Title: Cationic metabolite changes in gastrocnemius muscle of FoxO1-overexpressing transgenic mice

FoxO1 is a forkhead transcription factor that switches on atrophy genes in skeletal muscle, and transgenic mice overexpressing it develop severe muscle wasting. Gastrocnemius from 11-week-old male transgenic mice was compared with that of age-matched control males using capillary electrophoresis mass spectrometry in positive mode.

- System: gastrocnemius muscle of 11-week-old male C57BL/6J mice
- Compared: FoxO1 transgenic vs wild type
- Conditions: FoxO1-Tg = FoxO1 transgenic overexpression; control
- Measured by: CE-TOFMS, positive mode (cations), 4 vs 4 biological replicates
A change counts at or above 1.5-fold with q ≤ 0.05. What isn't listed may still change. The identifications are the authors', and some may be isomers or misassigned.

Of 88 compounds compared, 11 were higher and 12 lower in “FoxO1-Tg” than in “control”.

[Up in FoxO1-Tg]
Name	Factor	Same direction in
Putrescine	3.8-fold	4/4
1-Methylnicotinamide	2.7-fold	4/4
Tyramine	2.2-fold	4/4
Hypoxanthine	1.8-fold	4/4
Histamine	1.7-fold	4/4
Glutaconic acid or Itaconic acid or Citraconic acid	1.6-fold	4/4
Glycerophosphocholine	1.6-fold	4/4
GABA	1.6-fold	4/4
1-Aminocyclopropane-1-carboxylic acid or Homoserine lactone	1.5-fold	4/4
Taurine	1.5-fold	4/4

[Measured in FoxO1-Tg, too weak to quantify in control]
Compound	Replicates detected
3-Methylaspartic acid or O-Acetylserine	4/4

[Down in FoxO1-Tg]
Molecule	Factor	Same direction in
Homocarnosine	5.7-fold	4/4
Carboxymethyllysine	5.4-fold	4/4
Hydroxyproline	4.6-fold	4/4
N6,N6,N6-Trimethyllysine	2.6-fold	4/4
Glycine	2.3-fold	4/4
Carnosine	2.2-fold	4/4
beta-Alanyl-lysine	2.1-fold	4/4
Glutathione disulfide	2-fold	4/4
Lysine	1.9-fold	4/4
Sarcosine	1.8-fold	4/4
Arginine	1.8-fold	4/4
Proline	1.7-fold	4/4

The histidine dipeptides homocarnosine and carnosine fall sharply, as do hydroxyproline and carboxymethyllysine. Putrescine is the largest increase, echoing the polyamine shift seen in disuse atrophy. The transgenic mice were lighter than controls, so some differences may reflect general wasting.